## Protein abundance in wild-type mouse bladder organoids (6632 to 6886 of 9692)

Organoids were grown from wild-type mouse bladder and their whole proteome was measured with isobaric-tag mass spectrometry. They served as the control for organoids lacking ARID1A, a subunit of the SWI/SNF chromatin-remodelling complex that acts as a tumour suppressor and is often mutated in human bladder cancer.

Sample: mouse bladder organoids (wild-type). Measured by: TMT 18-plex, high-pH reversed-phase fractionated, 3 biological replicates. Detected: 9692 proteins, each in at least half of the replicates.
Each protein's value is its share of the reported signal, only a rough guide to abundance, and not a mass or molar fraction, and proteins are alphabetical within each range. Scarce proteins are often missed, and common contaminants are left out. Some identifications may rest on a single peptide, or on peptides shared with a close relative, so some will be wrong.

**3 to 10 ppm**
gene_name	name
5031439G07Rik	RIKEN cDNA 5031439G07 gene
Abcb1a	ATP-dependent translocase ABCB1
Abcg2	ATP-binding cassette sub-family G member 2
Abhd17b	Alpha/beta hydrolase domain-containing protein 17B
Acsm3	Acyl-coenzyme A synthetase ACSM3, mitochondrial
Alg3	Dol-P-Man:Man(5)GlcNAc(2)-PP-Dol alpha-1,3-mannosyltransferase
Anpep	Aminopeptidase N
Ap1s2	AP complex subunit sigma
Ap1s3	AP-1 complex subunit sigma-3
Arhgef19	Rho guanine nucleotide exchange factor 19
Arl11	ADP-ribosylation factor-like protein 11
Asap3	Arf-GAP with SH3 domain, ANK repeat and PH domain-containing protein 3
Ash1l	Histone-lysine N-methyltransferase ASH1L
Aspa	Aspartoacylase
Asrgl1	Isoaspartyl peptidase/L-asparaginase
Atp5pf	ATP synthase peripheral stalk subunit F6, mitochondrial
Atp8b2	Phospholipid-transporting ATPase
Azi2	5-azacytidine-induced protein 2
Baz2b	Bromodomain adjacent to zinc finger domain protein 2B
Bcorl1	BCL-6 corepressor-like protein 1
Bicral	BRD4-interacting chromatin-remodeling complex-associated protein-like
Birc2	Baculoviral IAP repeat-containing protein 2
Blm	DNA helicase
Bltp1	Bridge-like lipid transfer protein family member 1
Bnip3	BCL2/adenovirus E1B 19 kDa protein-interacting protein 3
Borcs6	BLOC-1-related complex subunit 6
Ccdc146	Coiled-coil domain-containing protein 146
Ccdc30	Coiled-coil domain-containing protein 30
Cd1d1	Antigen-presenting glycoprotein CD1d1
Cdk16	Cyclin-dependent kinase 16
Cdkn2c	Cyclin-dependent kinase 4 inhibitor C
Cenpb	Major centromere autoantigen B
Cenph	Centromere protein H
Cep162	Centrosomal protein of 162 kDa
Cep41	Centrosomal protein of 41 kDa
Cfap298	Cilia- and flagella-associated protein 298
Chmp6	Charged multivesicular body protein 6
Chst14	Carbohydrate sulfotransferase 14
Churc1	Protein Churchill
Cmtm6	CKLF-like MARVEL transmembrane domain-containing protein 6
Col4a2	Collagen alpha-2(IV) chain
Coq8a	Atypical kinase COQ8A, mitochondrial
Cpm	Carboxypeptidase M
Cspp1	Centrosome and spindle pole associated protein 1
Csrp2	Cysteine and glycine-rich protein 2
Cstdc4	Cystatin domain-containing 4
Ctdnep1	CTD nuclear envelope phosphatase 1
Cyth1	Cytohesin-1
Dcaf13	DDB1- and CUL4-associated factor 13
Ddb2	DNA damage-binding protein 2
Ddx43	RNA helicase
Dennd2b	DENN domain-containing protein 2B
Derl2	Derlin-2
Det1	DET1 homolog
Dhx40	Probable ATP-dependent RNA helicase DHX40
Dnajb14	DnaJ homolog subfamily B member 14
Dpp7	Dipeptidyl peptidase 2
Dpy19l4	Probable C-mannosyltransferase DPY19L4
Dpyd	Dihydropyrimidine dehydrogenase [NADP(+)]
Dsc2	Desmocollin-2
Dse	Dermatan-sulfate epimerase
Eeig1	Early estrogen-induced gene 1 protein
Ehf	ETS domain-containing transcription factor
Epb41l4b	Band 4.1-like protein 4B
Fas	Apo-1 antigen
Fes	Tyrosine-protein kinase Fes/Fps
Fgd4	FYVE, RhoGEF and PH domain-containing protein 4
Fig4	Polyphosphoinositide phosphatase
Fitm2	Acyl-coenzyme A diphosphatase FITM2
Foxn3	Forkhead box protein N3
Fpgs	Folylpolyglutamate synthase, mitochondrial
Galns	N-acetylgalactosamine-6-sulfatase
Galntl5	Inactive polypeptide N-acetylgalactosaminyltransferase-like protein 5
Garem1	GRB2-associated and regulator of MAPK protein
Garre1	Granule-associated Rac and RHOG effector 1
Gcsh	Glycine cleavage system H protein, mitochondrial
Glt28d2	N-acetylglucosaminyldiphosphodolichol N-acetylglucosaminyltransferase
Gm6614	Solute carrier organic anion transporter family member
Grpel2	GrpE protein homolog 2, mitochondrial
Gtf2h2	General transcription factor IIH subunit 2
Gtf2h3	General transcription factor IIH subunit 3
Gtpbp3	tRNA modification GTPase GTPBP3, mitochondrial
Gtpbp6	Putative GTP-binding protein 6
Guf1	Translation factor Guf1, mitochondrial
Gzf1	GDNF-inducible zinc finger protein 1
H1f10	H1 histone family, member X
Hcfc2	Host cell factor 2
Hdgfl3	Hepatoma-derived growth factor-related protein 3
Heph	Hephaestin
Hes1	Transcription factor HES-1
Hps1	Hermansky-Pudlak syndrome 1 protein homolog
Hpse	Heparanase
Hsdl1	Inactive hydroxysteroid dehydrogenase-like protein 1
Il18	Interleukin-18
Ing3	Inhibitor of growth protein 3
Ino80b	INO80 complex subunit B
Inpp5e	Phosphatidylinositol polyphosphate 5-phosphatase type IV
Intu	Protein inturned
Itprip	Inositol 1,4,5-trisphosphate receptor-interacting protein
Jak3	Tyrosine-protein kinase JAK3
Khk	Ketohexokinase
Khnyn	Protein KHNYN
Kif18b	Kinesin-like protein KIF18B
Kirrel1	Kin of IRRE-like protein 1
Klhdc2	Kelch domain-containing protein 2
Klhl26	Kelch-like protein 26
Krtcap2	Dolichyl-diphosphooligosaccharide--protein glycosyltransferase subunit KCP2
Lingo4	Leucine-rich repeat and immunoglobulin-like domain containing-NOGO receptor-interacting protein 4
Lipi	Lipase, member I
Lmtk3	Serine/threonine-protein kinase LMTK3
Lnx2	Ligand of Numb protein X 2
Lratd1	Protein LRATD1
Lyplal1	Lysophospholipase-like protein 1
Mafg	Transcription factor MafG
Mapk6	Mitogen-activated protein kinase 6
Mapt	Microtubule-associated protein
Mboat2	Membrane-bound glycerophospholipid O-acyltransferase 2
Mcub	Calcium uniporter regulatory subunit MCUb, mitochondrial
Med19	Mediator of RNA polymerase II transcription subunit 19
Med31	Mediator of RNA polymerase II transcription subunit 31
Mettl15	12S rRNA N(4)-cytidine methyltransferase METTL15
Mettl8	Methyltransferase-like protein
Mllt10	Protein AF-10
Mms22l	Methyl methanesulfonate-sensitivity protein 22-like
Mocos	Molybdenum cofactor sulfurase
Mpv17l2	Mpv17-like protein 2
Mpzl1	Myelin protein zero-like protein 1
Mreg	Melanoregulin
Mrps18a	Large ribosomal subunit protein mL66
Msantd2	Myb/SANT-like DNA-binding domain-containing protein 2
Mug1	Murinoglobulin-1
Myo19	Unconventional myosin-XIX
Narf	Nuclear prelamin A recognition factor
Ncoa4	Nuclear receptor coactivator 4
Neu1	Sialidase-1
Ngrn	Neugrin
Nme4	Nucleoside diphosphate kinase
Nr2f2	COUP transcription factor 2
Nrg1	Neuregulin 1
Nsa2	Ribosome biogenesis protein NSA2 homolog
Nubpl	Iron-sulfur cluster transfer protein NUBPL
Nudt4	Diphosphoinositol polyphosphate phosphohydrolase 2
Ocln	Occludin
Olfr598	Olfactory receptor
P2rx4	P2X purinoceptor
P3h4	Endoplasmic reticulum protein SC65
Paip2b	Polyadenylate-binding protein-interacting protein 2B
Pcmtd1	Protein-L-isoaspartate O-methyltransferase domain-containing protein 1
Pcnx3	Pecanex-like protein 3
Pctp	Phosphatidylcholine transfer protein
Pdss2	All trans-polyprenyl-diphosphate synthase PDSS2
Pecr	Peroxisomal trans-2-enoyl-CoA reductase
Pex16	Peroxisomal membrane protein PEX16
Pex2	Peroxin-2
Pex26	Peroxisome assembly protein 26
Phf14	PHD finger protein 14
Pick1	PRKCA-binding protein
Pigbos1	Pigb opposite strand 1
Plcxd3	PI-PLC X domain-containing protein 3
Plekha8	Pleckstrin homology domain-containing family A member 8
Plp2	Proteolipid protein 2
Polg	DNA polymerase subunit gamma-1
Polr2k	DNA-directed RNA polymerases I, II, and III subunit RPABC4
Pop4	Ribonuclease P protein subunit p29
Prelid1	PRELI domain-containing protein 1, mitochondrial
Prmt6	Protein arginine N-methyltransferase 6
Procr	Endothelial protein C receptor
Prxl2b	Prostamide/prostaglandin F synthase
Ptbp2	Polypyrimidine tract-binding protein 2
Q5XFZ0	UPF0711 protein C18orf21 homolog
Rab28	Ras-related protein Rab-28
Rab33b	Ras-related protein Rab-33B
Rab43	Ras-related protein Rab-43
Rad51ap1	RAD51-associated protein 1
Rad9a	Cell cycle checkpoint control protein RAD9A
Rapgef2	Cyclic nucleotide ras GEF
Rbmx2	RNA-binding motif protein, X-linked 2
Rhbdl2	Rhomboid-related protein 2
Ric8b	Chaperone Ric-8B
Ripor1	Rho family-interacting cell polarization regulator 1
Rlf	Rearranged L-myc fusion sequence
Rlig1	RNA ligase 1
Rnf126	E3 ubiquitin-protein ligase RNF126
Rnf149	E3 ubiquitin-protein ligase RNF149
Rnf216	E3 ubiquitin-protein ligase RNF216
Rnf39	Ring finger protein 39
Rsf1	Remodeling and spacing factor 1
Rsrc1	Serine/Arginine-related protein 53
Rxrb	Retinoic acid receptor RXR-beta
Sbno2	Protein strawberry notch homolog 2
Scarb1	Scavenger receptor class B member 1
Sclt1	Sodium channel and clathrin linker 1
Serpinb11	Serpin B11
Serpinb6c	Serine (or cysteine) peptidase inhibitor, clade B, member 6c
Setd6	N-lysine methyltransferase SETD6
Shank2	SH3 and multiple ankyrin repeat domains protein 2
Sirpa	Tyrosine-protein phosphatase non-receptor type substrate 1
Six4	Homeobox protein SIX4
Slbp	Histone RNA hairpin-binding protein
Slc25a25	Mitochondrial adenyl nucleotide antiporter SLC25A25
Slc25a44	Solute carrier family 25 member 44
Slitrk4	SLIT and NTRK-like protein 4
Smox	Spermine oxidase
Smurf2	E3 ubiquitin-protein ligase SMURF2
Sorbs1	Sorbin and SH3 domain-containing protein 1
Sorbs2	Sorbin and SH3 domain-containing protein 2
Sox7	Transcription factor SOX-7
Sp6	Transcription factor Sp6
Spag5	Sperm-associated antigen 5
Spc24	Kinetochore protein Spc24
Srek1ip1	Protein SREK1IP1
Srr	Serine racemase
Ssh1	Protein phosphatase Slingshot homolog 1
Stard13	StAR-related lipid transfer protein 13
Stk17b	Serine/threonine-protein kinase 17B
Sycp3	Synaptonemal complex protein 3
Sypl1	Synaptophysin-like protein 1
Tbc1d12	TBC1 domain family member 12
Tcaf1	TRPM8 channel-associated factor 1
Tead1	Transcriptional enhancer factor TEF-1
Teddm3	Transmembrane epididymal family member 3
Tfdp1	Transcription factor Dp-1
Thnsl1	Threonine synthase-like 1
Tmem19	Transmembrane protein 19
Tmem237	Transmembrane protein 237
Tmem39b	Transmembrane protein 39B
Tmem68	DGAT1/2-independent enzyme synthesizing storage lipids
Tnfaip8l2	Tumor necrosis factor alpha-induced protein 8-like protein 2
Tnfsf4	Tumor necrosis factor ligand superfamily member 4
Traf2	TNF receptor-associated factor 2
Trim23	E3 ubiquitin-protein ligase TRIM23
Trp73	Tumor protein p73
Trpv6	Transient receptor potential cation channel subfamily V member 6
Tti2	TELO2-interacting protein 2
Tusc1	Tumor suppressor candidate gene 1 protein homolog
Tvp23b	Golgi apparatus membrane protein TVP23 homolog B
Twsg1	Twisted gastrulation protein homolog 1
Tysnd1	Peroxisomal leader peptide-processing protease
Ubxn2a	UBX domain-containing protein 2A
Unc45b	Protein unc-45 homolog B
Upk1a	Uroplakin-1a
Usp54	Ubiquitin carboxyl-terminal hydrolase 54
Vmn1r171	Vomeronasal type-1 receptor
Wdr24	GATOR2 complex protein WDR24
Wdr41	WD repeat-containing protein 41
Wdr83	WD repeat domain-containing protein 83
Yju2	Splicing factor YJU2
Ypel5	Protein yippee-like 5
Zbtb33	Transcriptional regulator Kaiso
Zdhhc3	Palmitoyltransferase ZDHHC3
Zfp280d	Zinc finger protein 280D
Zfp871	Zinc finger protein 871
Zmym1	Zinc finger, MYM domain-containing 1
Znf511	Zinc finger protein 511
Zranb3	DNA annealing helicase and endonuclease ZRANB3